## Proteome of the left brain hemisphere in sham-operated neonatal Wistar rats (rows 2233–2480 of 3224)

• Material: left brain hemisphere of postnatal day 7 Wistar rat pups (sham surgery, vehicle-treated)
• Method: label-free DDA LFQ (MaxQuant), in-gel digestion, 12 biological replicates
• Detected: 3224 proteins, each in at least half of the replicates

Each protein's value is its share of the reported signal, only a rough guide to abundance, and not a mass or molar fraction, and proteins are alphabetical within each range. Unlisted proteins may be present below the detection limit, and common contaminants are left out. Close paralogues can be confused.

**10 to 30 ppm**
• Acbd6
• Adcy2
• Adcy5
• Alad
• Apba2
• Apob
• Arfip2
• Arhgef7
• Armcx3
• Asl
• Atg7
• Atp6ap2
• Atrn
• Bckdha
• Bckdhb
• Bpnt2
• Camk1
• Capns1
• Chchd6
• Chkb
• Clic1
• Cntfr
• Cntn2
• Cox5b
• Cox6c2
• Cpsf7
• Crtc1
• Csnk1a1
• Ctps2
• Dcakd
• Ddx46
• Dek
• Dlgap4
• Dmd
• Dnajc8
• Dynlrb1
• Eif1a
• Eif2b4
• Emc2
• Entpd2
• Ephx2
• Ero1a
• Fam3c
• Far1
• Fbxo7
• Fhl1
• Fis1
• Fxyd7
• Gabra3
• Git2
• Glrx
• Gna12
• H1-0
• H1-1
• Hbs1l
• Hspbp1
• Igsf21
• Itpr1
• Lrrc7
• M6pr
• Mlec
• Mpc2
• Mta1
• Mvk
• Myo1c
• Nagk
• Ncbp1
• Ncs1
• Ndufs4
• Nedd8
• NP_001012027.1 (antithrombin-III precursor)
• NP_001012096.1 (nucleolysin TIA-1)
• NP_001012193.1 (retinol dehydrogenase 11 precursor)
• NP_001013109.2 (non-lysosomal glucosylceramidase)
• NP_001017499.1 (sec1 family domain-containing protein 2)
• NP_001034109.1 (BUB3-interacting and GLEBS motif-containing protein ZNF207)
• NP_001037742.2 (uncharacterized protein C6orf118 homolog)
• NP_001094445.2 (vacuolar protein sorting-associated protein 13A)
• NP_001099273.2 (stromal cell-derived factor 2 precursor)
• NP_001099294.1 (TATA-binding protein-associated factor 2N)
• NP_001099493.2 (endoplasmic reticulum lectin 1 precursor)
• NP_001099830.1 (NADH dehydrogenase [ubiquinone] 1 beta subcomplex subunit 8, mitochondrial)
• NP_001099895.1 (armadillo repeat-containing protein 1)
• NP_001099909.1 (long-chain fatty acid transport protein 3 precursor)
• NP_001099950.1 (pre-mRNA-processing factor 40 homolog A)
• NP_001100010.2 (GPI transamidase component PIG-T precursor)
• NP_001100058.1 (MICOS complex subunit MIC19)
• NP_001100077.1 (podocalyxin-like protein 2 precursor)
• NP_001100421.1 (cullin-4B)
• NP_001100776.1 (armadillo repeat-containing protein 6)
• NP_001100790.1 (proline synthase co-transcribed bacterial homolog protein)
• NP_001100865.1 (PH and SEC7 domain-containing protein 2)
• NP_001100889.1 (SWI/SNF-related matrix-associated actin-dependent regulator of chromatin subfamily A member 5)
• NP_001101033.1 (Parkinson disease 7 domain-containing protein 1)
• NP_001101302.1 (prostaglandin E synthase 2)
• NP_001101332.1 (cytosolic 5-nucleotidase 3A)
• NP_001101773.1 (protein sidekick-2)
• NP_001101904.1 (ferrochelatase, mitochondrial)
• NP_001101948.1 (tetratricopeptide repeat protein 9B)
• NP_001102056.1 (reticulocalbin-1 precursor)
• NP_001102222.1 (SWI/SNF-related matrix-associated actin-dependent regulator of chromatin subfamily D member 1)
• NP_001102266.2 (zinc transporter ZIP10 precursor)
• NP_001102282.1 (UBX domain-containing protein 6)
• NP_001102290.2 (alpha-galactosidase A)
• NP_001102869.1 (small nuclear ribonucleoprotein Sm D2)
• NP_001107226.1 (glyoxylate reductase/hydroxypyruvate reductase)
• NP_001128202.1 (galectin-related protein)
• NP_001163796.1 (alpha-actinin-2)
• NP_001166847.1 (dual specificity protein phosphatase 3)
• NP_001171543.1 (E3 ubiquitin-protein ligase UBR1)
• NP_001178000.1 (MAP/microtubule affinity-regulating kinase 4)
• NP_001178530.1 (signal peptidase complex subunit 2)
• NP_001178694.1 (protein argonaute-1 isoform 1)
• NP_001258187.1 (YLP motif-containing protein 1)
• NP_001291219.1 (protein HID1)
• NP_036696.2 (vitamin D-binding protein precursor)
• NP_036888.2 (cation-independent mannose-6-phosphate receptor precursor)
• NP_058726.2 (propionyl-CoA carboxylase beta chain, mitochondrial precursor)
• NP_114011.1 (wolframin)
• NP_445963.2 (F-box only protein 2)
• NP_446253.2 (SEC14-like protein 2)
• NP_446262.3 (synaptosomal-associated protein 29)
• NP_446417.2 (mitochondrial carnitine/acylcarnitine carrier protein)
• NP_997671.1 (prefoldin subunit 6)
• Nrp1
• Nrp2
• Nucb2
• Nup93
• Pdcd6
• Pex5l
• Pgrmc2
• Pi4ka
• Plcd1
• Pnpla8
• Ppp2cb
• Ppp3r1
• Prrc2a
• Prrt1
• Ptms
• Ptpn1
• Raf1
• Rap2b
• Rasgrf2
• Rer1
• Rexo2
• Rheb
• Sar1b
• Sgpl1
• Slc25a13
• Slc25a46
• Slc2a1
• Slc38a3
• Slc44a2
• Slk
• Smad2/Smad3
• Srprb
• Ssrp1
• Stambp
• Stmn3
• Stoml2
• Sumo2
• Synrg
• Syt7
• Tcea1
• Tmeff1
• Tmem163
• Trappc3
• Tubg1
• Ube2v2
• Ube4a
• Ubxn4
• Ufd1
• Uqcrh
• Washc2
• XP_002729954.2 (enhancer of mRNA-decapping protein 3)
• XP_003750180.1 (neuroblastoma-amplified sequence isoform X5)
• XP_006228626.1 (U1 small nuclear ribonucleoprotein A isoform X1)
• XP_006228751.1 (alpha-actinin-4 isoform X3)
• XP_006231272.1 (glycine dehydrogenase (decarboxylating), mitochondrial isoform X1)
• XP_006231447.1 (cartilage acidic protein 1 isoform X2)
• XP_006236069.1 (sorcin isoform X2)
• XP_006237591.1 (heme-binding protein 1 isoform X1)
• XP_006238332.1 (E3 ubiquitin-protein ligase TRIM32 isoform X1)
• XP_006240499.1 (ribosomal protein S6 kinase alpha-5 isoform X1)
• XP_006241881.1 (protein scribble homolog isoform X7)
• XP_006246171.1 (SH3 and PX domain-containing protein 2B isoform X2)
• XP_006252228.1 (APC membrane recruitment protein 2 isoform X2)
• XP_006254524.1 (trafficking protein particle complex subunit 8 isoform X2)
• XP_006254725.1 (rho GTPase-activating protein 26 isoform X4)
• XP_006255121.1 (cadherin-11 isoform X1)
• XP_006257500.1 (plastin-3 isoform X2)
• XP_008759366.1 (transcriptional repressor p66-beta isoform X3)
• XP_008760399.1 (anaphase-promoting complex subunit 1 isoform X1)
• XP_008762616.1 (1-phosphatidylinositol 4,5-bisphosphate phosphodiesterase eta-2 isoform X3)
• XP_008763625.2 (SLIT-ROBO Rho GTPase-activating protein 1 isoform X1)
• XP_008769516.1 (tumor suppressor candidate 3 isoform X3)
• XP_008770736.1 (pyruvate dehydrogenase phosphatase regulatory subunit, mitochondrial isoform X1)
• XP_008771642.1 (protocadherin-19 isoform X5)
• XP_017447871.1 (zyxin isoform X4)
• XP_017450316.1 (SCY1-like protein 2 isoform X3)
• XP_017450820.1 (disco-interacting protein 2 homolog B isoform X2)
• XP_017451567.1 (probable E3 ubiquitin-protein ligase HERC1 isoform X1)
• XP_017453356.1 (golgin subfamily B member 1 isoform X4)
• XP_017457373.1 (small nuclear ribonucleoprotein Sm D3)
• XP_038935830.1 (protein canopy homolog 2 isoform X1)
• XP_038936206.1 (protein phosphatase 1 regulatory subunit 29)
• XP_038936815.1 (ras-related protein M-Ras isoform X2)
• XP_038937267.1 (myotubularin-related protein 2 isoform X2)
• XP_038939093.1 (inactive phospholipase C-like protein 2 isoform X1)
• XP_038939640.1 (E3 ubiquitin-protein ligase TRIP12 isoform X19)
• XP_038941164.1 (tuberin isoform X11)
• XP_038942168.1 (pyridoxal-dependent decarboxylase domain-containing protein 1 isoform X6)
• XP_038943261.1 (zinc finger ZZ-type and EF-hand domain-containing protein 1 isoform X3)
• XP_038944403.1 (E3 ubiquitin-protein ligase TTC3 isoform X12)
• XP_038945686.1 (density-regulated protein isoform X1)
• XP_038945775.1 (beta-1,3-glucosyltransferase)
• XP_038946006.1 (transducin beta-like protein 2 isoform X2)
• XP_038946700.1 (rab GTPase-activating protein 1-like isoform X2)
• XP_038947885.1 (VPS10 domain-containing receptor SorCS2 isoform X3)
• XP_038949336.1 (RNA-binding protein 26 isoform X5)
• XP_038949967.1 (diacylglycerol kinase eta isoform X4)
• XP_038949970.1 (von Willebrand factor A domain-containing protein 8 isoform X1)
• XP_038951151.1 (sorbin and SH3 domain-containing protein 1 isoform X36)
• XP_038951994.1 (ras suppressor protein 1 isoform X5)
• XP_038952634.1 (BTB/POZ domain-containing protein KCTD16 isoform X1)
• XP_038952808.1 (CUGBP Elav-like family member 4 isoform X1)
• XP_038953693.1 (protein MTSS 2 isoform X6)
• XP_038954481.1 (1-acyl-sn-glycerol-3-phosphate acyltransferase gamma isoform X2)
• XP_038954860.1 (1-acyl-sn-glycerol-3-phosphate acyltransferase alpha isoform X2)
• XP_038955321.1 (melanoma-associated antigen D2 isoform X2)
• XP_038955986.1 (transcription elongation factor A protein-like 5 isoform X2)
• XP_038956424.1 (sodium/hydrogen exchanger 6 isoform X1)
• XP_038956882.1 (serine/threonine-protein kinase LMTK3 isoform X3)
• XP_038957211.1 (serine/threonine-protein kinase BRSK2 isoform X10)
• XP_038957572.1 (adhesion G protein-coupled receptor L2 isoform X13)
• XP_038961603.1 (T-complex protein 11-like protein 1 isoform X1)
• XP_038961901.1 (N-chimaerin isoform X4)
• XP_038963797.1 (F-actin-monooxygenase MICAL3 isoform X1)
• XP_038964139.1 (NADH dehydrogenase [ubiquinone] iron-sulfur protein 8, mitochondrial isoform X2)
• XP_038965376.1 (sorting nexin-30 isoform X2)
• XP_038965486.1 (oxysterol-binding protein-related protein 9 isoform X1)
• XP_038966294.1 (pumilio homolog 1 isoform X1)
• XP_038966705.1 (regulator of chromosome condensation isoform X2)
• XP_038968587.1 (threonine--tRNA ligase 2, cytoplasmic isoform X1)
• XP_038969074.1 (arf-GAP with SH3 domain, ANK repeat and PH domain-containing protein 2 isoform X4)
• XP_217313.6 (ATP-dependent Clp protease proteolytic subunit, mitochondrial isoform X1)
• XP_345562.4 (transcription factor BTF3 homolog 4 isoform X1)
• Zc3h15